## Mus musculus Elavl4 (ELAV-like protein 4) [Q61701]

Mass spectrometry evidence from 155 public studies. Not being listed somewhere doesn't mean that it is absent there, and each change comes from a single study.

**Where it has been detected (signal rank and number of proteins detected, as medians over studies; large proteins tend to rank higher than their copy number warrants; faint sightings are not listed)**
• lung tumor [rank 270 of 4400 (1 study)]
• forebrain excitatory neurons [rank 310 of 4700 (1 study)]
• neocortex [rank 360 of 5100 (1 study)]
• inhibitory forebrain neurons [rank 330 of 3800 (1 study)]
• Neuro-2a cells [rank 510 of 5200 (4 studies, 410 to 690)]
• neuroblastoma tumor [rank 710 of 8200 (2 studies, 500 to 930)]
• MIN6 cells [rank 750 of 8300 (1 study)]
• dorsal root ganglion [rank 740 of 7900 (3 studies, 640 to 750)]
• cortical neurons [rank 670 of 5500 (7 studies, 220 to 1800)]
• embryonic cerebral cortex [rank 950 of 6200 (2 studies, 820 to 1100)]
• cerebellum [rank 880 of 4800 (10 studies, middle half 780 to 990)]
• cultured hippocampal neurons [rank 870 of 4400 (1 study)]
• cerebral cortex [rank 960 of 5000 (13 studies, middle half 840 to 1800)]
• hypothalamus [rank 1200 of 6200 (6 studies, 950 to 2900)]
• spinal cord stem cell cultures [rank 1100 of 4900 (1 study)]
• midbrain [rank 1300 of 5100 (1 study)]
• brainstem [rank 1400 of 5000 (2 studies, 660 to 2100)]
• hippocampus [rank 1600 of 4500 (29 studies, middle half 1300 to 2200)]
• primary neurons [rank 2200 of 9200 (1 study)]
• astrocytes [rank 1900 of 6200 (1 study)]
• ventral tegmental area [rank 990 of 1700 (1 study)]
• neural retina [rank 2000 of 6200 (2 studies, 1400 to 2500)]
• spinal cord [rank 1500 of 3400 (4 studies, 800 to 2000)]
• cortical neurons (Mus musculus with West Nile virus) [rank 1900 of 4800 (1 study)]
• cortical cultures (Mus musculus with Human alphaherpesvirus 1) [rank 1800 of 4100 (1 study)]
• mixed forebrain culture [rank 1600 of 3300 (1 study)]
• NSC-34 cells [rank 2300 of 6300 (1 study)]
• brain [rank 2200 of 5700 (32 studies, middle half 1400 to 2600)]
• cortical cultures [rank 2000 of 4200 (1 study)]
• embryo head [rank 2800 of 7400 (1 study)]
• prefrontal cortex [rank 2600 of 5600 (4 studies, 1200 to 3900)]
• retina [rank 2400 of 4600 (6 studies, 2000 to 3200)]
• hippocampal neurons [rank 3000 of 7300 (2 studies, 2000 to 4000)]
• striatum [rank 3000 of 7200 (4 studies, 1900 to 4300)]
• frontal cortex [rank 2700 of 5400 (2 studies, 2200 to 3300)]
• cortical GFP-negative cells [rank 2600 of 4700 (1 study)]
• pancreatic islets [rank 3600 of 8400 (3 studies, 2800 to 3900)]
• cortex [rank 2600 of 4200 (1 study)]
• thalamus [rank 4700 of 8800 (1 study)]
• BMA3.1A7 cells [rank 3900 of 5500 (1 study)]
• liver [rank 5900 of 11000 (1 study)]
• kidney [rank 5500 of 8700 (2 studies, 4600 to 6300)]

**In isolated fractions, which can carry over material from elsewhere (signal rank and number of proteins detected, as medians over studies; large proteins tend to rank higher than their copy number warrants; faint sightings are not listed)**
• brain, nucleus [rank 40 of 3100 (1 study)]
• brain, pericentric heterochromatin [rank 51 of 2800 (1 study)]
• brain, RNA-bound proteins (XRNAX) [rank 40 of 670 (1 study)]
• neocortex, polysomes [rank 87 of 2000 (1 study)]
• forebrain excitatory neurons, nucleus [rank 170 of 2100 (1 study)]
• liver, nucleus [rank 210 of 2800 (1 study)]
• neocortex, 80S ribosomes [rank 250 of 2200 (1 study)]
• frontal cortex, synaptosomes [rank 420 of 3000 (1 study)]
• inferior colliculus, synaptosome-enriched P2 fraction [rank 970 of 4700 (1 study)]
• cerebral cortex, cytosol [rank 1400 of 8200 (1 study)]
• hippocampus, cytosol [rank 2000 of 7800 (1 study)]
• striatum, synaptosomes [rank 2200 of 7800 (1 study)]

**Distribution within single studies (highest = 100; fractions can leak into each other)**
• brain 100, liver 11, kidney 11
• brain 100, liver 19, kidney 15
• brain 100, large intestine 8
• dorsal root ganglion 100, dorsal spinal cord 19
• fractions of neural stem cells: nucleus 100, cytosol 81, whole 48
• cerebellum 100, tectum 81, frontal cortex 80, hippocampus 60, down to striatum 39

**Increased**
• 18 months vs 3 months old, wild type — hippocampus of mice — 1.3-fold (n=4)
• rd10 retinal degeneration vs wild type, both dark-reared — retina of dark-reared C57BL/6J mice at about postnatal day 37 — 1.6-fold (n=4)

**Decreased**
• 4 weeks vs 1 week of age — brain of C57BL/6J mice — 1.6-fold (n=9)
• 3 months vs 1 month old, wild type — crude synaptic vesicle fraction from brains of mice — 1.9-fold (n=3)
• beta-cell Vps41 knockout vs floxed control — pancreatic islets of female mice — 1.5-fold (n=3)
• early pachytene vs zygotene spermatocytes — sorted male germ cells from mouse testis — 2.9-fold (n=3)

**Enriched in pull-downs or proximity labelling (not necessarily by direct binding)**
• UV cross-linked vs non-cross-linked, wild type — RNA-bound peptides from brain cells of 12-week-old wild-type and R6/2 Huntington's disease model mice — 460-fold (n=5)
• UV cross-linked vs non-cross-linked, R6/2 model — RNA-bound peptides from brain cells of 12-week-old wild-type and R6/2 Huntington's disease model mice — 600-fold (n=5)
• Advillin-Cre TurboID vs Cre-negative control, both given biotin water — streptavidin pull-downs from L3-L5 dorsal root ganglia of adult mice fed biotin water — 6.2-fold (n=8)
• wild-type SFPQ pull-down vs empty vector — co-immunoprecipitations from mouse N2A cells expressing HA-tagged human SFPQ variants or empty vector — 5.1-fold (n=4)
• altSFPQ pull-down vs empty vector — co-immunoprecipitations from mouse N2A cells expressing HA-tagged human SFPQ variants or empty vector — 5-fold (n=4)
• NLS-truncated SFPQ pull-down vs empty vector — co-immunoprecipitations from mouse N2A cells expressing HA-tagged human SFPQ variants or empty vector — 4.5-fold (n=4)
• wild-type SFPQ pull-down vs empty vector, both under oxidative stress — co-immunoprecipitations from mouse N2A cells expressing HA-tagged human SFPQ variants or empty vector — 4.3-fold (n=4); this study has 2 more such comparisons
• APEX2 labeling vs APEX2-negative control — streptavidin pull-downs from ventral midbrain of adult mice with APEX2 expressed in dopaminergic neurons — quantified only in VM APEX2 (n=4)

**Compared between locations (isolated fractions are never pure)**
• brain capillary fraction vs whole brain lysate — Mus musculus — 2.7-fold lower (n=4)
• GFP-positive interneurons vs GFP-negative cells, both from sham mice — Mus musculus — 3.6-fold higher (n=6)
• dorsal spinal cord vs dorsal root ganglia — Mus musculus — 5.3-fold lower (n=6)
• kidney vs brain — Mus musculus — 9.5-fold lower (n=2)
• kidney vs brain — Mus musculus — 6.6-fold lower (n=2)
• liver vs brain — Mus musculus — 8.7-fold lower (n=2)
• liver vs brain — Mus musculus — 5.2-fold lower (n=2)
• nucleus vs whole cell input — mouse neural stem cells — 2.1-fold higher (n=4)

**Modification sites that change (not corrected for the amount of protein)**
• S38 phosphorylation (Q61701): pilocarpine-induced status epilepticus vs mock treatment, both 24 h after, diazepam given to both — hippocampus of adult male C57BL/6N mice — 1.4-fold lower (n=4)
• T42 phosphorylation (Q61701): pilocarpine-induced status epilepticus vs mock treatment, both 24 h after, diazepam given to both — hippocampus of adult male C57BL/6N mice — 1.4-fold lower (n=4)